Senp8 – Sentrin-specific protease 8 in Rattus norvegicus

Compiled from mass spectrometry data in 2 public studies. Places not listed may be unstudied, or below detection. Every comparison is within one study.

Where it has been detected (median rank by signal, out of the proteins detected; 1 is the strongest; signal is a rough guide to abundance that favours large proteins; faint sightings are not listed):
* INS-1E cells [rank 6600 of 10000 (1 study)]

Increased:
* 3 days of differentiation vs undifferentiated myoblasts, in membrane-enriched fraction of rat L6 myoblast cell line differentiated into myotubes: 1.6-fold (n=3)
* 7-day myotubes vs undifferentiated myoblasts, in membrane-enriched fraction of rat L6 myoblast cell line differentiated into myotubes: 2.2-fold (n=3)

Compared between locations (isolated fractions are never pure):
* cytoplasm vs total lysate, in Rattus norvegicus INS-1E cells: 1.7-fold higher (n=3)